Proteins of immunodepleted blood plasma from healthy adult women (rows 1–144 of 578)

Blood plasma from healthy women, collected as controls for a study of relapsing-remitting multiple sclerosis, was passed through a resin that removes the fourteen most abundant plasma proteins. The remaining proteins were digested on magnetic beads (SP3) and measured by label-free data-independent acquisition mass spectrometry. Depletion exposes lower-abundance proteins, but the proteins it targets are only partly removed.

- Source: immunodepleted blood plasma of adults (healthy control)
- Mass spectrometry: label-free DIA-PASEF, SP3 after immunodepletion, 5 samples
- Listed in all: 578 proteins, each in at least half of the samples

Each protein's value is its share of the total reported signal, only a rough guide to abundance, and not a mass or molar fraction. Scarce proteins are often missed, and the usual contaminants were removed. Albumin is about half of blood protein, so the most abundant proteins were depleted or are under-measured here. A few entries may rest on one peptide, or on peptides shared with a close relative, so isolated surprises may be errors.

{"gene name": "APOA1", "protein": "Apolipoprotein A-I", "share (ppm)": 39000, "seen in": "5/5"}
{"gene name": "C3", "protein": "Complement C3", "share (ppm)": 39000, "seen in": "5/5"}
{"gene name": "HPX", "protein": "Hemopexin", "share (ppm)": 35000, "seen in": "5/5"}
{"gene name": "ITIH2", "protein": "Inter-alpha-trypsin inhibitor heavy chain H2", "share (ppm)": 33000, "seen in": "5/5"}
{"gene name": "ALB", "protein": "Albumin", "share (ppm)": 32000, "seen in": "5/5"}
{"gene name": "SERPINA3", "protein": "Alpha-1-antichymotrypsin", "share (ppm)": 30000, "seen in": "5/5"}
{"gene name": "SERPINC1", "protein": "Antithrombin-III", "share (ppm)": 29000, "seen in": "5/5"}
{"gene name": "AGT", "protein": "Angiotensinogen", "share (ppm)": 26000, "seen in": "5/5"}
{"gene name": "A1BG", "protein": "Alpha-1B-glycoprotein", "share (ppm)": 25000, "seen in": "5/5"}
{"gene name": "KNG1", "protein": "Kininogen-1", "share (ppm)": 25000, "seen in": "5/5"}
{"gene name": "CP", "protein": "Ceruloplasmin", "share (ppm)": 24000, "seen in": "5/5"}
{"gene name": "C4A", "protein": "Complement C4-A", "share (ppm)": 23000, "seen in": "5/5"}
{"gene name": "F2", "protein": "Prothrombin", "share (ppm)": 20000, "seen in": "5/5"}
{"gene name": "APOB", "protein": "Apolipoprotein B-100", "share (ppm)": 19000, "seen in": "5/5"}
{"gene name": "APOA4", "protein": "Apolipoprotein A-IV", "share (ppm)": 19000, "seen in": "5/5"}
{"gene name": "SERPING1", "protein": "Plasma protease C1 inhibitor", "share (ppm)": 19000, "seen in": "5/5"}
{"gene name": "TTR", "protein": "Transthyretin", "share (ppm)": 18000, "seen in": "5/5"}
{"gene name": "GC", "protein": "Vitamin D-binding protein", "share (ppm)": 18000, "seen in": "5/5"}
{"gene name": "AZGP1", "protein": "Zinc-alpha-2-glycoprotein", "share (ppm)": 16000, "seen in": "5/5"}
{"gene name": "AHSG", "protein": "Alpha-2-HS-glycoprotein", "share (ppm)": 15000, "seen in": "5/5"}
{"gene name": "CFB", "protein": "Complement factor B", "share (ppm)": 15000, "seen in": "5/5"}
{"gene name": "VTN", "protein": "Vitronectin", "share (ppm)": 15000, "seen in": "5/5"}
{"gene name": "ITIH1", "protein": "Inter-alpha-trypsin inhibitor heavy chain H1", "share (ppm)": 14000, "seen in": "5/5"}
{"gene name": "APCS", "protein": "Serum amyloid P-component", "share (ppm)": 14000, "seen in": "5/5"}
{"gene name": "HRG", "protein": "Histidine-rich glycoprotein", "share (ppm)": 13000, "seen in": "5/5"}
{"gene name": "LRG1", "protein": "Leucine-rich alpha-2-glycoprotein", "share (ppm)": 13000, "seen in": "5/5"}
{"gene name": "ITIH4", "protein": "Inter-alpha-trypsin inhibitor heavy chain H4", "share (ppm)": 13000, "seen in": "5/5"}
{"gene name": "CFH", "protein": "Complement factor H", "share (ppm)": 13000, "seen in": "5/5"}
{"gene name": "PLG", "protein": "Plasminogen", "share (ppm)": 12000, "seen in": "5/5"}
{"gene name": "SERPIND1", "protein": "Heparin cofactor 2", "share (ppm)": 11000, "seen in": "5/5"}
{"gene name": "CLU", "protein": "Clusterin", "share (ppm)": 11000, "seen in": "5/5"}
{"gene name": "C1QC", "protein": "Complement C1q subcomponent subunit C", "share (ppm)": 11000, "seen in": "5/5"}
{"gene name": "C4BPA", "protein": "C4b-binding protein alpha chain", "share (ppm)": 11000, "seen in": "5/5"}
{"gene name": "GSN", "protein": "Gelsolin", "share (ppm)": 10000, "seen in": "5/5"}
{"gene name": "C9", "protein": "Complement component C9", "share (ppm)": 9500, "seen in": "5/5"}
{"gene name": "SERPINA6", "protein": "Corticosteroid-binding globulin", "share (ppm)": 9300, "seen in": "5/5"}
{"gene name": "APOE", "protein": "Apolipoprotein E", "share (ppm)": 9200, "seen in": "5/5"}
{"gene name": "FN1", "protein": "Fibronectin", "share (ppm)": 8500, "seen in": "5/5"}
{"gene name": "C5", "protein": "Complement C5", "share (ppm)": 8300, "seen in": "5/5"}
{"gene name": "SERPINF2", "protein": "Alpha-2-antiplasmin", "share (ppm)": 8000, "seen in": "5/5"}
{"gene name": "AFM", "protein": "Afamin", "share (ppm)": 7900, "seen in": "5/5"}
{"gene name": "RBP4", "protein": "Retinol-binding protein 4", "share (ppm)": 7700, "seen in": "5/5"}
{"gene name": "AMBP", "protein": "Protein AMBP", "share (ppm)": 7300, "seen in": "5/5"}
{"gene name": "APOD", "protein": "Apolipoprotein D", "share (ppm)": 7200, "seen in": "5/5"}
{"gene name": "APOH", "protein": "Beta-2-glycoprotein 1", "share (ppm)": 6400, "seen in": "5/5"}
{"gene name": "CFI", "protein": "Complement factor I", "share (ppm)": 6200, "seen in": "5/5"}
{"gene name": "C1QB", "protein": "Complement C1q subcomponent subunit B", "share (ppm)": 5700, "seen in": "5/5"}
{"gene name": "IGKC", "protein": "Immunoglobulin kappa constant", "share (ppm)": 5500, "seen in": "5/5"}
{"gene name": "IGFALS", "protein": "Insulin-like growth factor-binding protein complex acid labile subunit", "share (ppm)": 5300, "seen in": "5/5"}
{"gene name": "P0DOX2", "protein": "Immunoglobulin alpha-2 heavy chain", "share (ppm)": 5200, "seen in": "5/5"}
{"gene name": "PON1", "protein": "Serum paraoxonase/arylesterase 1", "share (ppm)": 4900, "seen in": "5/5"}
{"gene name": "SERPINF1", "protein": "Pigment epithelium-derived factor", "share (ppm)": 4800, "seen in": "5/5"}
{"gene name": "CFHR1", "protein": "Complement factor H-related protein 1", "share (ppm)": 4400, "seen in": "5/5"}
{"gene name": "ITIH3", "protein": "Inter-alpha-trypsin inhibitor heavy chain H3", "share (ppm)": 4200, "seen in": "5/5"}
{"gene name": "C1S", "protein": "Complement C1s subcomponent", "share (ppm)": 4100, "seen in": "5/5"}
{"gene name": "SERPINA1", "protein": "Alpha-1-antitrypsin", "share (ppm)": 4100, "seen in": "5/5"}
{"gene name": "SAA4", "protein": "Serum amyloid A-4 protein", "share (ppm)": 4000, "seen in": "5/5"}
{"gene name": "P0DOX5", "protein": "Immunoglobulin gamma-1 heavy chain", "share (ppm)": 3900, "seen in": "5/5"}
{"gene name": "CFHR3", "protein": "Complement factor H-related protein 3", "share (ppm)": 3800, "seen in": "5/5"}
{"gene name": "SERPINA4", "protein": "Kallistatin", "share (ppm)": 3800, "seen in": "5/5"}
{"gene name": "APOC1", "protein": "Apolipoprotein C-I", "share (ppm)": 3600, "seen in": "5/5"}
{"gene name": "LUM", "protein": "Lumican", "share (ppm)": 3600, "seen in": "5/5"}
{"gene name": "C8B", "protein": "Complement component C8 beta chain", "share (ppm)": 3600, "seen in": "5/5"}
{"gene name": "IGHA1", "protein": "Immunoglobulin heavy constant alpha 1", "share (ppm)": 3500, "seen in": "5/5"}
{"gene name": "CPN2", "protein": "Carboxypeptidase N subunit 2", "share (ppm)": 3500, "seen in": "5/5"}
{"gene name": "C7", "protein": "Complement component C7", "share (ppm)": 3400, "seen in": "5/5"}
{"gene name": "C2", "protein": "Complement C2", "share (ppm)": 3400, "seen in": "5/5"}
{"gene name": "P0DOX7", "protein": "Immunoglobulin kappa light chain", "share (ppm)": 3300, "seen in": "5/5"}
{"gene name": "A2M", "protein": "Alpha-2-macroglobulin", "share (ppm)": 3300, "seen in": "5/5"}
{"gene name": "KLKB1", "protein": "Plasma kallikrein", "share (ppm)": 3000, "seen in": "5/5"}
{"gene name": "FCN3", "protein": "Ficolin-3", "share (ppm)": 3000, "seen in": "5/5"}
{"gene name": "C6", "protein": "Complement component C6", "share (ppm)": 2900, "seen in": "5/5"}
{"gene name": "PROS1", "protein": "Vitamin K-dependent protein S", "share (ppm)": 2800, "seen in": "5/5"}
{"gene name": "C4B", "protein": "Complement C4-B", "share (ppm)": 2800, "seen in": "5/5"}
{"gene name": "C1QA", "protein": "Complement C1q subcomponent subunit A", "share (ppm)": 2700, "seen in": "5/5"}
{"gene name": "CLEC3B", "protein": "Tetranectin", "share (ppm)": 2600, "seen in": "5/5"}
{"gene name": "F12", "protein": "Coagulation factor XII", "share (ppm)": 2500, "seen in": "5/5"}
{"gene name": "TF", "protein": "Serotransferrin", "share (ppm)": 2400, "seen in": "5/5"}
{"gene name": "PGLYRP2", "protein": "N-acetylmuramoyl-L-alanine amidase", "share (ppm)": 2400, "seen in": "5/5"}
{"gene name": "ATRN", "protein": "Attractin", "share (ppm)": 2300, "seen in": "5/5"}
{"gene name": "C8G", "protein": "Complement component C8 gamma chain", "share (ppm)": 2000, "seen in": "5/5"}
{"gene name": "SERPINA7", "protein": "Thyroxine-binding globulin", "share (ppm)": 2000, "seen in": "5/5"}
{"gene name": "PZP", "protein": "Pregnancy zone protein", "share (ppm)": 2000, "seen in": "5/5"}
{"gene name": "C1R", "protein": "Complement C1r subcomponent", "share (ppm)": 2000, "seen in": "5/5"}
{"gene name": "C8A", "protein": "Complement component C8 alpha chain", "share (ppm)": 2000, "seen in": "5/5"}
{"gene name": "GPLD1", "protein": "Phosphatidylinositol-glycan-specific phospholipase D", "share (ppm)": 1900, "seen in": "5/5"}
{"gene name": "F10", "protein": "Coagulation factor X", "share (ppm)": 1900, "seen in": "5/5"}
{"gene name": "APOM", "protein": "Apolipoprotein M", "share (ppm)": 1900, "seen in": "5/5"}
{"gene name": "CPB2", "protein": "Carboxypeptidase B2", "share (ppm)": 1800, "seen in": "5/5"}
{"gene name": "IGLC7", "protein": "Immunoglobulin lambda constant 7", "share (ppm)": 1700, "seen in": "5/5"}
{"gene name": "P0DOX6", "protein": "Immunoglobulin mu heavy chain", "share (ppm)": 1600, "seen in": "5/5"}
{"gene name": "BCHE", "protein": "Cholinesterase", "share (ppm)": 1600, "seen in": "5/5"}
{"gene name": "BTD", "protein": "Biotinidase", "share (ppm)": 1600, "seen in": "5/5"}
{"gene name": "SELENOP", "protein": "Selenoprotein P", "share (ppm)": 1500, "seen in": "5/5"}
{"gene name": "FBLN1", "protein": "Fibulin-1", "share (ppm)": 1500, "seen in": "5/5"}
{"gene name": "APOC3", "protein": "Apolipoprotein C-III", "share (ppm)": 1500, "seen in": "5/5"}
{"gene name": "SERPINA5", "protein": "Plasma serine protease inhibitor", "share (ppm)": 1400, "seen in": "5/5"}
{"gene name": "LAD1", "protein": "Ladinin-1", "share (ppm)": 1300, "seen in": "4/5"}
{"gene name": "LGALS3BP", "protein": "Galectin-3-binding protein", "share (ppm)": 1300, "seen in": "5/5"}
{"gene name": "MRPL37", "protein": "Large ribosomal subunit protein mL37", "share (ppm)": 1300, "seen in": "5/5"}
{"gene name": "ECM1", "protein": "Extracellular matrix protein 1", "share (ppm)": 1200, "seen in": "5/5"}
{"gene name": "IGFBP3", "protein": "Insulin-like growth factor-binding protein 3", "share (ppm)": 1200, "seen in": "5/5"}
{"gene name": "LPA", "protein": "Apolipoprotein(a)", "share (ppm)": 1200, "seen in": "5/5"}
{"gene name": "ORM1", "protein": "Alpha-1-acid glycoprotein 1", "share (ppm)": 1100, "seen in": "5/5"}
{"gene name": "P0DOX8", "protein": "Immunoglobulin lambda-1 light chain", "share (ppm)": 1100, "seen in": "5/5"}
{"gene name": "IGHG2", "protein": "Immunoglobulin heavy constant gamma 2", "share (ppm)": 1100, "seen in": "5/5"}
{"gene name": "F9", "protein": "Coagulation factor IX", "share (ppm)": 1100, "seen in": "5/5"}
{"gene name": "C1RL", "protein": "Complement C1r subcomponent-like protein", "share (ppm)": 980, "seen in": "5/5"}
{"gene name": "BNC2", "protein": "Zinc finger protein basonuclin-2", "share (ppm)": 910, "seen in": "5/5"}
{"gene name": "FGB", "protein": "Fibrinogen beta chain", "share (ppm)": 890, "seen in": "5/5"}
{"gene name": "HP", "protein": "Haptoglobin", "share (ppm)": 890, "seen in": "5/5"}
{"gene name": "GPX3", "protein": "Glutathione peroxidase 3", "share (ppm)": 870, "seen in": "5/5"}
{"gene name": "IGHM", "protein": "Immunoglobulin heavy constant mu", "share (ppm)": 850, "seen in": "5/5"}
{"gene name": "HGFAC", "protein": "Hepatocyte growth factor activator serine protease", "share (ppm)": 850, "seen in": "5/5"}
{"gene name": "SHBG", "protein": "Sex hormone-binding globulin", "share (ppm)": 830, "seen in": "5/5"}
{"gene name": "ORM2", "protein": "Alpha-1-acid glycoprotein 2", "share (ppm)": 820, "seen in": "5/5"}
{"gene name": "CPN1", "protein": "Carboxypeptidase N catalytic chain", "share (ppm)": 790, "seen in": "5/5"}
{"gene name": "PPBP", "protein": "Platelet basic protein", "share (ppm)": 770, "seen in": "5/5"}
{"gene name": "C4BPB", "protein": "C4b-binding protein beta chain", "share (ppm)": 720, "seen in": "5/5"}
{"gene name": "FETUB", "protein": "Fetuin-B", "share (ppm)": 700, "seen in": "5/5"}
{"gene name": "SELL", "protein": "L-selectin", "share (ppm)": 700, "seen in": "5/5"}
{"gene name": "CD5L", "protein": "CD5 antigen-like", "share (ppm)": 700, "seen in": "5/5"}
{"gene name": "IGLC2", "protein": "Immunoglobulin lambda constant 2", "share (ppm)": 660, "seen in": "5/5"}
{"gene name": "ADIPOQ", "protein": "Adiponectin", "share (ppm)": 650, "seen in": "5/5"}
{"gene name": "APOL1", "protein": "Apolipoprotein L1", "share (ppm)": 630, "seen in": "5/5"}
{"gene name": "SERPINA10", "protein": "Protein Z-dependent protease inhibitor", "share (ppm)": 630, "seen in": "5/5"}
{"gene name": "LCAT", "protein": "Phosphatidylcholine-sterol acyltransferase", "share (ppm)": 590, "seen in": "5/5"}
{"gene name": "CCNK", "protein": "Cyclin-K", "share (ppm)": 590, "seen in": "5/5"}
{"gene name": "F5", "protein": "Coagulation factor V", "share (ppm)": 570, "seen in": "5/5"}
{"gene name": "SPMIP8", "protein": "Sperm microtubule inner protein 8", "share (ppm)": 570, "seen in": "5/5"}
{"gene name": "F11", "protein": "Coagulation factor XI", "share (ppm)": 530, "seen in": "5/5"}
{"gene name": "MASP2", "protein": "Mannan-binding lectin serine protease 2", "share (ppm)": 530, "seen in": "5/5"}
{"gene name": "GP1BA", "protein": "Platelet glycoprotein Ib alpha chain", "share (ppm)": 530, "seen in": "5/5"}
{"gene name": "CFD", "protein": "Complement factor D", "share (ppm)": 530, "seen in": "5/5"}
{"gene name": "EIF5A", "protein": "Eukaryotic translation initiation factor 5A-1", "share (ppm)": 530, "seen in": "5/5"}
{"gene name": "CNDP1", "protein": "Beta-Ala-His dipeptidase", "share (ppm)": 520, "seen in": "5/5"}
{"gene name": "IGKV2D-29", "protein": "Immunoglobulin kappa variable 2D-29", "share (ppm)": 510, "seen in": "5/5"}
{"gene name": "FGA", "protein": "Fibrinogen alpha chain", "share (ppm)": 500, "seen in": "5/5"}
{"gene name": "F13A1", "protein": "Coagulation factor XIII A chain", "share (ppm)": 500, "seen in": "5/5"}
{"gene name": "LYZ", "protein": "Lysozyme C", "share (ppm)": 490, "seen in": "5/5"}
{"gene name": "FGG", "protein": "Fibrinogen gamma chain", "share (ppm)": 490, "seen in": "5/5"}
{"gene name": "IGKV4-1", "protein": "Immunoglobulin kappa variable 4-1", "share (ppm)": 490, "seen in": "5/5"}
{"gene name": "CD14", "protein": "Monocyte differentiation antigen CD14", "share (ppm)": 460, "seen in": "5/5"}
{"gene name": "GSR", "protein": "Glutathione reductase, mitochondrial", "share (ppm)": 450, "seen in": "5/5"}

The top of the list is made up of liver-secreted plasma proteins: apolipoproteins, complement components, protease inhibitors of the serpin family and carriers such as hemopexin, transthyretin and vitamin D-binding protein. Albumin and apolipoprotein A-I still rank near the top despite being depletion targets, because removal is incomplete. Immunoglobulins rank lower than they would in untreated plasma.